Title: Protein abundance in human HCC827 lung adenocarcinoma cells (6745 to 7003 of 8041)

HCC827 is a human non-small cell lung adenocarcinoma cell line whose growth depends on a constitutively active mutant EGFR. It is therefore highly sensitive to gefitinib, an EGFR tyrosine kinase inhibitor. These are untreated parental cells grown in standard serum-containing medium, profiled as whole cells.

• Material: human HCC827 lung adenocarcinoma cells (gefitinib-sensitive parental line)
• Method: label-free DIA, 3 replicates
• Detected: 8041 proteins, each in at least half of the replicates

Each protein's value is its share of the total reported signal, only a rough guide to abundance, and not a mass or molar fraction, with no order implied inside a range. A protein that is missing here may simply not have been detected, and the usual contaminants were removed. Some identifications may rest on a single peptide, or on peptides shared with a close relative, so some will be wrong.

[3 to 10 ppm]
gene,name
ACAD11,Acyl-CoA dehydrogenase family member 11
ACP2,Lysosomal acid phosphatase
ACP3,Prostatic acid phosphatase
AKR1C2,Aldo-keto reductase family 1 member C2
ALG13,UDP-N-acetylglucosamine transferase subunit ALG13
ALKBH3,Alpha-ketoglutarate-dependent dioxygenase alkB homolog 3
ALKBH7,"Alpha-ketoglutarate-dependent dioxygenase alkB homolog 7, mitochondrial"
ALS2,Alsin
AMOTL2,Angiomotin-like protein 2
ANKRD11,Ankyrin repeat domain-containing protein 11
AP4E1,AP-4 complex subunit epsilon-1
APOBEC3C,DNA dC->dU-editing enzyme APOBEC-3C
ARHGAP11A,Rho GTPase-activating protein 11A
ARHGEF10L,Rho guanine nucleotide exchange factor 10-like protein
ARHGEF3,Rho guanine nucleotide exchange factor 3
ATF6B,Cyclic AMP-dependent transcription factor ATF-6 beta
ATG4C,Cysteine protease ATG4C
ATP1A3,Sodium/potassium-transporting ATPase subunit alpha-3
AURKAIP1,Small ribosomal subunit protein mS38
B3GALNT2,"UDP-GalNAc:beta-1,3-N-acetylgalactosaminyltransferase 2"
B3GNT6,"Acetylgalactosaminyl-O-glycosyl-glycoprotein beta-1,3-N-acetylglucosaminyltransferase"
BID,BH3-interacting domain death agonist
BLOC1S4,Biogenesis of lysosome-related organelles complex 1 subunit 4
BRAP,BRCA1-associated protein
C19orf53,Leydig cell tumor 10 kDa protein homolog
C1orf174,UPF0688 protein C1orf174
C1QTNF6,Complement C1q tumor necrosis factor-related protein 6
C9orf40,Uncharacterized protein C9orf40
CALCOCO2,Calcium-binding and coiled-coil domain-containing protein 2
CCDC50,Coiled-coil domain-containing protein 50
CCNY,Cyclin-Y
CDCA7,Cell division cycle-associated protein 7
CDK2AP1,Cyclin-dependent kinase 2-associated protein 1
CEP192,Centrosomal protein of 192 kDa
CES1P1,Putative inactive carboxylesterase 4
CETN3,Centrin-3
CHCHD5,Coiled-coil-helix-coiled-coil-helix domain-containing protein 5
CIR1,Corepressor interacting with RBPJ 1
CLASRP,CLK4-associating serine/arginine rich protein
CLCC1,Chloride channel CLIC-like protein 1
CLIP2,CAP-Gly domain-containing linker protein 2
CLN5,Bis(monoacylglycero)phosphate synthase CLN5
CLSPN,Claspin
CMC1,COX assembly mitochondrial protein homolog
CNKSR1,Connector enhancer of kinase suppressor of ras 1
CNPY4,Protein canopy homolog 4
COBL,Protein cordon-bleu
COL18A1,Collagen alpha-1(XVIII) chain
COQ10B,"Coenzyme Q-binding protein COQ10 homolog B, mitochondrial"
COX19,Cytochrome c oxidase assembly protein COX19
CPNE7,Copine-7
CPS1,"Carbamoyl-phosphate synthase [ammonia], mitochondrial"
CTHRC1,Collagen triple helix repeat-containing protein 1
CYB561,Transmembrane ascorbate-dependent reductase CYB561
CYB5R4,Cytochrome b5 reductase 4
DCUN1D4,DCN1-like protein 4
DDA1,DET1- and DDB1-associated protein 1
DDX19B,ATP-dependent RNA helicase DDX19B
DENND11,DENN domain-containing protein 11
DENND4A,C-myc promoter-binding protein
DNM3,Dynamin-3
DOLK,Dolichol kinase
DOLPP1,Dolichyldiphosphatase 1
DONSON,Protein downstream neighbor of Son
DPP7,Dipeptidyl peptidase 2
DTD2,D-aminoacyl-tRNA deacylase 2
DYNC2I2,Cytoplasmic dynein 2 intermediate chain 2
E2F4,Transcription factor E2F4
EEF2KMT,Protein-lysine N-methyltransferase EEF2KMT
ESPL1,Separin
EXOC6B,Exocyst complex component 6B
FAAP100,Fanconi anemia core complex-associated protein 100
FABP6,Gastrotropin
FAIM,Fas apoptotic inhibitory molecule 1
FAM118B,Protein FAM118B
FARP1,"FERM, ARHGEF and pleckstrin domain-containing protein 1"
FASTK,Fas-activated serine/threonine kinase
FBXO9,F-box only protein 9
FHL3,Four and a half LIM domains protein 3
FHOD3,FH1/FH2 domain-containing protein 3
FKBP14,Peptidyl-prolyl cis-trans isomerase FKBP14
FOXA1,Hepatocyte nuclear factor 3-alpha
FOXO3,Forkhead box protein O3
FRMD6,FERM domain-containing protein 6
FZD2,Frizzled-2
GDPGP1,GDP-D-glucose phosphorylase 1
GGPS1,Geranylgeranyl pyrophosphate synthase
GPALPP1,GPALPP motifs-containing protein 1
GPN1,GPN-loop GTPase 1
GPRASP2,G-protein coupled receptor-associated sorting protein 2
GPSM2,G-protein-signaling modulator 2
GRAMD4,GRAM domain-containing protein 4
GRHL1,Grainyhead-like protein 1 homolog
GRK6,G protein-coupled receptor kinase 6
HEMK2,Methyltransferase HEMK2
HERPUD2,Homocysteine-responsive endoplasmic reticulum-resident ubiquitin-like domain member 2 protein
HEXD,Hexosaminidase D
HPS5,BLOC-2 complex member HPS5
HSP90AB3P,Putative heat shock protein HSP 90-beta-3
IBTK,Inhibitor of Bruton tyrosine kinase
IFIT5,Interferon-induced protein with tetratricopeptide repeats 5
IFT122,Intraflagellar transport protein 122 homolog
IFT140,Intraflagellar transport protein 140 homolog
IFT22,Intraflagellar transport protein 22 homolog
IGFBP2,Insulin-like growth factor-binding protein 2
INO80C,INO80 complex subunit C
INTS6L,Integrator complex subunit 6-like
IQSEC1,IQ motif and SEC7 domain-containing protein 1
IRF2,Interferon regulatory factor 2
ITFG2,KICSTOR complex protein ITFG2
KCTD3,BTB/POZ domain-containing protein KCTD3
KIF18B,Kinesin-like protein KIF18B
KLF4,Krueppel-like factor 4
KRTCAP3,Keratinocyte-associated protein 3
LENG9,Leukocyte receptor cluster member 9
LIG4,DNA ligase 4
LPGAT1,Acyl-CoA:lysophosphatidylglycerol acyltransferase 1
LRR1,Leucine-rich repeat protein 1
MACC1,Metastasis-associated in colon cancer protein 1
MAPKAP1,Target of rapamycin complex 2 subunit MAPKAP1
MAU2,MAU2 chromatid cohesion factor homolog
MBTPS1,Membrane-bound transcription factor site-1 protease
MCEE,"Methylmalonyl-CoA epimerase, mitochondrial"
MCM8,DNA helicase MCM8
MCRIP2,MAPK regulated corepressor interacting protein 2
MCUB,"Calcium uniporter regulatory subunit MCUb, mitochondrial"
MED25,Mediator of RNA polymerase II transcription subunit 25
MED9,Mediator of RNA polymerase II transcription subunit 9
MFGE8,Lactadherin
MFSD1,Lysosomal dipeptide transporter MFSD1
MLF2,Myeloid leukemia factor 2
MMADHC,Cobalamin trafficking protein CblD
MT-ND2,NADH-ubiquinone oxidoreductase chain 2
MTIF3,"Translation initiation factor IF-3, mitochondrial"
MZT1,Mitotic-spindle organizing protein 1
NARF,Nuclear prelamin A recognition factor
NDUFAF6,"NADH dehydrogenase (ubiquinone) complex I, assembly factor 6"
NEU3,Sialidase-3
NFKBIA,NF-kappa-B inhibitor alpha
NFKBIL1,NF-kappa-B inhibitor-like protein 1
NIBAN1,Protein Niban 1
NPRL3,GATOR1 complex protein NPRL3
NR2F2,COUP transcription factor 2
NRBF2,Nuclear receptor-binding factor 2
NRGN,Neurogranin
NSMCE2,E3 SUMO-protein ligase NSE2
OAS2,2'-5'-oligoadenylate synthase 2
OGDHL,"2-oxoglutarate dehydrogenase-like, mitochondrial"
PANK3,Pantothenate kinase 3
PEX13,Peroxisomal membrane protein PEX13
PFKFB4,"6-phosphofructo-2-kinase/fructose-2,6-bisphosphatase 4"
PGM5,Phosphoglucomutase-like protein 5
PHETA2,Sesquipedalian-2
PHYKPL,5-phosphohydroxy-L-lysine phospho-lyase
PIK3AP1,Phosphoinositide 3-kinase adapter protein 1
PIPSL,Putative PIP5K1A and PSMD4-like protein
PJA1,E3 ubiquitin-protein ligase Praja-1
PJA2,E3 ubiquitin-protein ligase Praja-2
POLR1H,DNA-directed RNA polymerase I subunit RPA12
POLR3G,DNA-directed RNA polymerase III subunit RPC7
POM121C,Nuclear envelope pore membrane protein POM 121C
POMGNT1,"Protein O-linked-mannose beta-1,2-N-acetylglucosaminyltransferase 1"
PPP2R2D,Serine/threonine-protein phosphatase 2A 55 kDa regulatory subunit B delta isoform
PRR3,Proline-rich protein 3
PTBP2,Polypyrimidine tract-binding protein 2
PTPRG,Receptor-type tyrosine-protein phosphatase gamma
R3HDM2,R3H domain-containing protein 2
RAB20,Ras-related protein Rab-20
RAB28,Ras-related protein Rab-28
RAB2B,Ras-related protein Rab-2B
RAB39A,Ras-related protein Rab-39A
RALGAPA1,Ral GTPase-activating protein subunit alpha-1
RBM23,Probable RNA-binding protein 23
RBMX2,"RNA-binding motif protein, X-linked 2"
RC3H2,Roquin-2
RELB,Transcription factor RelB
RELL1,RELT-like protein 1
REPS2,RalBP1-associated Eps domain-containing protein 2
REX1BD,Required for excision 1-B domain-containing protein
RGL3,Ral guanine nucleotide dissociation stimulator-like 3
RIN2,Ras and Rab interactor 2
RNF10,E3 ubiquitin-protein ligase RNF10
RNF138,E3 ubiquitin-protein ligase RNF138
RNF7,RING-box protein 2
RPP21,Ribonuclease P protein subunit p21
RPP25L,Ribonuclease P protein subunit p25-like protein
RPUSD3,Mitochondrial mRNA pseudouridine synthase RPUSD3
RTL8C,Retrotransposon Gag-like protein 8C
SAA1,Serum amyloid A-1 protein
SERF2,Small EDRK-rich factor 2
SGF29,SAGA-associated factor 29
SH2B1,SH2B adapter protein 1
SH3BGRL2,SH3 domain-binding glutamic acid-rich-like protein 2
SLC18B1,MFS-type transporter SLC18B1
SLC20A1,Sodium-dependent phosphate transporter 1
SLC39A10,Zinc transporter ZIP10
SLC7A6,Y+L amino acid transporter 2
SMARCA2,SWI/SNF-related matrix-associated actin-dependent regulator of chromatin subfamily A member 2
SMYD2,N-lysine methyltransferase SMYD2
SNX15,Sorting nexin-15
SNX24,Sorting nexin-24
SPARC,SPARC
SSBP4,Single-stranded DNA-binding protein 4
STIM2,Stromal interaction molecule 2
STK32C,Serine/threonine-protein kinase 32C
STRADA,STE20-related kinase adapter protein alpha
STX16,Syntaxin-16
TACC1,Transforming acidic coiled-coil-containing protein 1
TADA1,Transcriptional adapter 1
TAF1B,TATA box-binding protein-associated factor RNA polymerase I subunit B
TAF1C,TATA box-binding protein-associated factor RNA polymerase I subunit C
TBC1D17,TBC1 domain family member 17
TBCK,TBC domain-containing protein kinase-like protein
TCEAL3,Transcription elongation factor A protein-like 3
TECPR1,Tectonin beta-propeller repeat-containing protein 1
TFAP2A,Transcription factor AP-2-alpha
TGFBR2,TGF-beta receptor type-2
THG1L,Probable tRNA(His) guanylyltransferase
TIGD2,Tigger transposable element-derived protein 2
TIMM17A,Mitochondrial import inner membrane translocase subunit Tim17-A
TIMP2,Metalloproteinase inhibitor 2
TIPIN,TIMELESS-interacting protein
TK2,"Thymidine kinase 2, mitochondrial"
TLCD4,TLC domain-containing protein 4
TMCC1,Transmembrane and coiled-coil domains protein 1
TMEM9,Proton-transporting V-type ATPase complex assembly regulator TMEM9
TNFAIP3,Tumor necrosis factor alpha-induced protein 3
TNK1,Non-receptor tyrosine-protein kinase TNK1
TOMM7,Mitochondrial import receptor subunit TOM7 homolog
TPRN,Taperin
TRAPPC2/TRAPPC2B,Trafficking protein particle complex subunit 2
TRPM4,Transient receptor potential cation channel subfamily M member 4
TSC1,Hamartin
TSC22D4,TSC22 domain family protein 4
TSEN54,tRNA-splicing endonuclease subunit Sen54
TTL,Tubulin--tyrosine ligase
TUSC2,Tumor suppressor candidate 2
UBE2W,Ubiquitin-conjugating enzyme E2 W
UBIAD1,UbiA prenyltransferase domain-containing protein 1
UQCC4,Ubiquinol-cytochrome c reductase complex assembly factor 4
USF1,Upstream stimulatory factor 1
USF2,Upstream stimulatory factor 2
USP33,Ubiquitin carboxyl-terminal hydrolase 33
VEZT,Vezatin
VMP1,Vacuole membrane protein 1
WDR7,WD repeat-containing protein 7
WDSUB1,"WD repeat, SAM and U-box domain-containing protein 1"
WWOX,WW domain-containing oxidoreductase
WWTR1,WW domain-containing transcription regulator protein 1
ZBTB8OS,Protein archease
ZDHHC18,Palmitoyltransferase ZDHHC18
ZDHHC21,Palmitoyltransferase ZDHHC21
ZNF551,Zinc finger protein 551
ZNF562,Zinc finger protein 562
ZNF592,Zinc finger protein 592
ZNF593,Zinc finger protein 593
ZNF689,Zinc finger protein 689
ZNF768,Zinc finger protein 768
ZNF93,Zinc finger protein 93